## Vegetative protein 296 (sufC) in Bacillus subtilis

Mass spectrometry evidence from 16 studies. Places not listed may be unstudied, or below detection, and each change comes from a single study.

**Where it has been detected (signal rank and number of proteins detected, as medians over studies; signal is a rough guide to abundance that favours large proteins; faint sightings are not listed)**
pellicle biofilm; #72 of 2500 (1 study)
cultured cells; #81 of 1600 (9 studies, middle half 44 to 92)
spores; #120 of 1500 (2 studies, 50 to 180)
spores and germinating cells; #180 of 1500 (1 study)

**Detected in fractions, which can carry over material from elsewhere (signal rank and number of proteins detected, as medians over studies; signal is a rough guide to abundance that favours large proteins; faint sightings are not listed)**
cultured cells, cytosol; #36 of 930 (2 studies, 23 to 48)
cultured cells, soluble fraction; #69 of 1700 (1 study)
cultured cells, culture medium; #170 of 1300 (1 study)

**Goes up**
Bacillus subtilis PY79 wild-type cells; 3% ethanol (60 min) vs untreated: 1.8-fold (n=3)
Bacillus subtilis PY79 cells with clean deletion of rsbRA-rsbS and all other stressosome components; 3% ethanol (60 min) vs untreated, in stressosome deletion strain: 1.7-fold (n=3)
Bacillus subtilis PY79 cells with stop codons in rsbRA and rsbS and deletion of other stressosome components; 3% ethanol (60 min) vs untreated, in rsbRA/rsbS stop-codon strain: 2-fold (n=3)
pellicle biofilm of Bacillus subtilis NCIB 3610; 20 h vs 8 h of biofilm growth: 1.6-fold (n=3)
pellicle biofilm of Bacillus subtilis NCIB 3610; 32 h vs 8 h of biofilm growth: 1.6-fold (n=3)

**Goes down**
Bacillus subtilis 168 cells grown in LB; transition phase vs late exponential phase, ymcA deletion: 1.5-fold (n=4)